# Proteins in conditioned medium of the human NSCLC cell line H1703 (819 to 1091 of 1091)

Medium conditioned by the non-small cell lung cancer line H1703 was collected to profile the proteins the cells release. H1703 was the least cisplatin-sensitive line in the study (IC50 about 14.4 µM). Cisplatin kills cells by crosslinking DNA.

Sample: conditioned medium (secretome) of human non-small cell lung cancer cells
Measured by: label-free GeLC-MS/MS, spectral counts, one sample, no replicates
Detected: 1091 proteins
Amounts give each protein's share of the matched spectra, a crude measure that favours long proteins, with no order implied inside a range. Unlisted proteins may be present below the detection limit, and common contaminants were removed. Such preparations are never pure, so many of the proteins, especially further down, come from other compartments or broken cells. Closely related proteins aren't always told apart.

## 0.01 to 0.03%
ACO1	annotated in: cytoplasm and cytosol
ACYP1
ADI1	annotated in: cytoplasm and nucleus
AIMP2	annotated in: cytoplasm and cytosol
ALCAM	annotated in: cell membrane and cell projection
ALYREF	annotated in: nucleus and cytoplasm
ANKFY1	annotated in: cytoplasm and endosome membrane
ANXA11	annotated in: cytoplasm and melanosome
AP1S1	annotated in: Golgi and cytoplasmic vesicle membrane
ARHGAP1	annotated in: cytoplasm
ARL3	annotated in: Golgi and cytoplasm
ARPC5	annotated in: cytoplasm and cytoskeleton
ATP6AP2	annotated in: endoplasmic reticulum and lysosome
ATP6V1A	annotated in: cytoplasm and cytosol
B4GALNT1	annotated in: Golgi
B4GAT1	annotated in: Golgi
BAG2
BROX	annotated in: nucleus
BUD31	annotated in: nucleus
C11orf68
C1S	annotated in: secreted and cell surface
CALD1	annotated in: cytoplasm and cytoskeleton
CAPZA2
CARHSP1	annotated in: cytoplasm and p-body
CASP3	annotated in: cytoplasm
CBX1	annotated in: nucleus
CCDC124	annotated in: cytoplasm and cytoskeleton
CD2AP	annotated in: cytoplasm and cytoskeleton
CD81	annotated in: cell membrane and basolateral cell membrane
CDC42	annotated in: cell membrane and cytoplasm
CDH2	annotated in: cell membrane and sarcolemma
CDK1	annotated in: nucleus and cytoplasm
CFL2	annotated in: nucleus and cytoplasm
CHID1	annotated in: secreted and lysosome
CHMP1A	annotated in: cytoplasm and endosome membrane
CHMP5	annotated in: cytoplasm and cytosol
CIAO1	annotated in: cytoplasm
CLIP1	annotated in: cytoplasm and cytoskeleton
CLTB	annotated in: cytoplasmic vesicle membrane and membrane
CNN3
CNPY2	annotated in: endoplasmic reticulum
COA4	annotated in: mitochondrion
COA6	annotated in: mitochondrion
COL1A1	annotated in: secreted and extracellular space
COL6A2	annotated in: secreted and extracellular space
COPE	annotated in: cytoplasm and Golgi
COX5B	annotated in: mitochondrion
COX6B1	annotated in: mitochondrion
CPSF6	annotated in: nucleus and nucleoplasm
CRIP2
CTSB	annotated in: lysosome and melanosome
CUL4B	annotated in: cytoplasm and nucleus
DAZAP1	annotated in: cytoplasm and nucleus
DCPS	annotated in: cytoplasm and nucleus
DCTD
DCTN1	annotated in: cytoplasm and cytoskeleton
DCUN1D1	annotated in: nucleus and cytoplasm
DDX1	annotated in: nucleus and cytoplasm
DDX6	annotated in: cytoplasm and p-body
DERA	annotated in: cytoplasm and cytoplasmic granule
DFFA	annotated in: cytoplasm
DLST	annotated in: mitochondrion and nucleus
DNAJA1	annotated in: membrane and cytoplasm
DNAJC8	annotated in: nucleus
DPYSL2	annotated in: cytoplasm and cytosol
DTYMK
DYNC1I2	annotated in: cytoplasm and cytoskeleton
ECPAS	annotated in: endoplasmic reticulum and endosome
EEF1A2	annotated in: endoplasmic reticulum
EGFR	annotated in: cell membrane and endoplasmic reticulum
EIF1	annotated in: cytoplasm
EIF2B1	annotated in: cytoplasm and cytosol
EIF2B2	annotated in: cytoplasm and cytosol
EIF3K	annotated in: nucleus and cytoplasm
EIF4E	annotated in: cytoplasm and p-body
ENAH	annotated in: cytoplasm and cytoskeleton
ENOPH1	annotated in: cytoplasm and nucleus
EPDR1	annotated in: lysosome and secreted
ERC1	annotated in: cytoplasm and cytoskeleton
EWSR1	annotated in: nucleus and cytoplasm
FHL2	annotated in: cytoplasm and nucleus
FLII	annotated in: nucleus and cytoplasm
FSTL3	annotated in: secreted and nucleus
GALNT1	annotated in: Golgi and secreted
GBA1	annotated in: lysosome
GCLM
GMFB
GNB1
GNG12	annotated in: cell membrane
GNPNAT1	annotated in: Golgi and endosome membrane
GPX4	annotated in: mitochondrion and cytoplasm
GRWD1	annotated in: nucleus and nucleolus
GSTM3	annotated in: cytoplasm
H2AC14	annotated in: nucleus and chromosome
H2BC13	annotated in: nucleus and chromosome
HAT1	annotated in: nucleus and mitochondrion
HDDC2
HEBP1	annotated in: cytoplasm
HEBP2	annotated in: cytoplasm and mitochondrion
HIBCH	annotated in: mitochondrion
HINT1	annotated in: cytoplasm and nucleus
HMGCS1	annotated in: cytoplasm
HMGN2	annotated in: nucleus and cytoplasm
HNRNPDL	annotated in: nucleus and cytoplasm
HNRNPR	annotated in: nucleus and microsome
HNRNPU	annotated in: nucleus and chromosome
HSD17B4	annotated in: peroxisome
IFI30	annotated in: secreted and lysosome
IFI35	annotated in: cytoplasm and nucleus
IGFBPL1	annotated in: secreted
ISG15	annotated in: cytoplasm and secreted
ISOC1
IST1	annotated in: cytoplasmic vesicle and cytoplasm
ITGA6	annotated in: cell membrane
JPT2	annotated in: cytoplasm and nucleus
KHDRBS1	annotated in: nucleus and cytoplasm
KIAA0319L	annotated in: cytoplasmic granule membrane and Golgi
LAMP2	annotated in: lysosome and endosome membrane
LMNB1	annotated in: nucleus
LRP11	annotated in: membrane
LSM4	annotated in: nucleus
LSM6	annotated in: cytoplasm and nucleus
LYPLA1	annotated in: cytoplasm and cell membrane
MAP2	annotated in: cytoplasm and cytoskeleton
MARS1	annotated in: cytoplasm and cytosol
MCM7	annotated in: nucleus and chromosome
MESD	annotated in: endoplasmic reticulum
METAP2	annotated in: cytoplasm
MGAT1	annotated in: Golgi and cytoplasm
MICA	annotated in: cell membrane and cytoplasm
MMP1	annotated in: secreted and extracellular space
MOCS2	annotated in: cytoplasm and cytosol
NAA10	annotated in: cytoplasm and nucleus
NBL1	annotated in: secreted
NCBP2	annotated in: nucleus and cytoplasm
NDUFS6	annotated in: mitochondrion
NECTIN2	annotated in: cell membrane
NENF	annotated in: secreted and extracellular space
NEU1	annotated in: lysosome and cell membrane
NIBAN2	annotated in: cytoplasm and cytosol
NIPSNAP3A	annotated in: cytoplasm and cytosol
NMI	annotated in: cytoplasm and nucleus
NMT1	annotated in: cytoplasm and cytosol
NOMO2	annotated in: endoplasmic reticulum
NT5C2	annotated in: cytoplasm and cytosol
NT5DC1
NUCKS1	annotated in: nucleus and chromosome
NUDCD1	annotated in: cytoplasm and nucleus
NUDCD2	annotated in: chromosome and centromere
NUDCD3
NUDT1	annotated in: cytoplasm and cytosol
OAF
OLFM2	annotated in: secreted and synapse
PADI2	annotated in: cytoplasm
PAK2	annotated in: cytoplasm and nucleus
PCK2	annotated in: mitochondrion
PCSK1N	annotated in: secreted and Golgi
PFDN1
PFDN5	annotated in: nucleus and cytoplasm
PGM3
PIN1	annotated in: nucleus and cytoplasm
PIN4	annotated in: nucleus and nucleolus
PLCB3	annotated in: cytoplasm and membrane
PLSCR1	annotated in: cell membrane and nucleus
PLSCR3	annotated in: mitochondrion and nucleus
POLDIP2	annotated in: mitochondrion and nucleus
POLR2E	annotated in: nucleus and nucleolus
PPP4C	annotated in: cytoplasm and nucleus
PPP6C	annotated in: mitochondrion and cytoplasm
PPT1	annotated in: lysosome and secreted
PRKACA	annotated in: cytoplasm and cell membrane
PRKAR1A	annotated in: cell membrane
PRNP	annotated in: cell membrane and Golgi
PSMB4	annotated in: cytoplasm and nucleus
PSMC1	annotated in: cytoplasm and nucleus
PSMD10	annotated in: cytoplasm and nucleus
PSMD13
PSMD5
PSME3IP1	annotated in: nucleus
PTPRG	annotated in: membrane
PUF60	annotated in: nucleus
PURA	annotated in: nucleus
PVR	annotated in: cell membrane and secreted
RAB1A	annotated in: Golgi and endoplasmic reticulum
RAB6A	annotated in: Golgi and cytoplasmic vesicle
RANBP3	annotated in: cytoplasm and nucleus
RANGAP1	annotated in: cytoplasm and nucleus
RAP1B	annotated in: cell membrane and cytoplasm
RAP2B	annotated in: recycling endosome membrane
RBX1	annotated in: cytoplasm and nucleus
RCC1	annotated in: nucleus and chromosome
REXO2	annotated in: mitochondrion and cytoplasm
RMDN1	annotated in: cytoplasm and cytoskeleton
ROBO1	annotated in: cell membrane and cell projection
RPIA
RPL11	annotated in: nucleus and nucleolus
RPL18A	annotated in: cytoplasm
RPL19	annotated in: cytoplasm
RPL21	annotated in: cytoplasm and cytosol
RPL27	annotated in: cytoplasm and cytosol
RPL3	annotated in: nucleus and nucleolus
RPL35A	annotated in: cytoplasm
RPL36AL	annotated in: cytoplasm
RPL8	annotated in: cytoplasm
RPS23	annotated in: cytoplasm and cytosol
RPS26P11
RPS28	annotated in: cytoplasm and cytosol
RPS29	annotated in: cytoplasm and cytosol
RPS5	annotated in: cytoplasm and nucleus
RPS7	annotated in: cytoplasm and cytoskeleton
RSU1
RTN4	annotated in: endoplasmic reticulum and cell membrane
S100A6	annotated in: nucleus and cytoplasm
SARNP	annotated in: nucleus
SCP2	annotated in: peroxisome and cytoplasm
SDC4	annotated in: membrane and secreted
SDHA	annotated in: mitochondrion
SDK2	annotated in: cell membrane and synapse
SEC13	annotated in: cytoplasmic vesicle and copii-coated vesicle membrane
SEC22B	annotated in: endoplasmic reticulum and Golgi
SEC23B	annotated in: cytoplasmic vesicle and copii-coated vesicle membrane
SERPINF1	annotated in: secreted and melanosome
SF1	annotated in: nucleus
SF3A2	annotated in: nucleus
SF3B4	annotated in: nucleus
SF3B5	annotated in: nucleus
SF3B6	annotated in: nucleus
SGTA	annotated in: cytoplasm and nucleus
SH3BGRL3	annotated in: cytoplasm and cytosol
SLC29A1	annotated in: basolateral cell membrane and apical cell membrane
SNRPB2	annotated in: nucleus
SNRPC	annotated in: nucleus
SNRPD1	annotated in: cytoplasm and cytosol
SNRPD3	annotated in: cytoplasm and cytosol
SNRPF	annotated in: cytoplasm and cytosol
SNU13	annotated in: nucleus and nucleolus
SRI	annotated in: cytoplasm and sarcoplasmic reticulum membrane
SRSF2	annotated in: nucleus and nucleoplasm
SRSF3	annotated in: nucleus and cytoplasm
SSBP1	annotated in: mitochondrion
SSU72	annotated in: nucleus and cytoplasm
STAG2	annotated in: nucleus and chromosome
SUMO1	annotated in: nucleus and cytoplasm
SUSD5	annotated in: membrane
TCEA1	annotated in: nucleus
TGFBI	annotated in: secreted and extracellular space
TGM2	annotated in: cytoplasm and cytosol
THBS3
THUMPD1
TIA1	annotated in: nucleus and cytoplasm
TIMM8A	annotated in: mitochondrion
TMA7
TMSB10	annotated in: cytoplasm and cytoskeleton
TOR1B	annotated in: endoplasmic reticulum and nucleus
TPD52
TRMT112	annotated in: nucleus and nucleoplasm
TSNAX	annotated in: cytoplasm and perinuclear region
TUBA1A	annotated in: cytoplasm and cytoskeleton
TUFM	annotated in: mitochondrion
TXNDC12	annotated in: endoplasmic reticulum
TXNDC17	annotated in: cytoplasm
TXNL4A	annotated in: nucleus
TYMS	annotated in: nucleus and cytoplasm
UBE2D3	annotated in: cell membrane and endosome membrane
UBL5	annotated in: cytoplasm and nucleus
UFC1
VAPA	annotated in: endoplasmic reticulum and cell membrane
VWA1	annotated in: secreted and extracellular space
WDR77	annotated in: nucleus and cytoplasm
XPNPEP1	annotated in: cytoplasm and cytosol
XPO5	annotated in: nucleus and cytoplasm
YARS1	annotated in: cytoplasm and nucleus
ZNF207	annotated in: nucleus and chromosome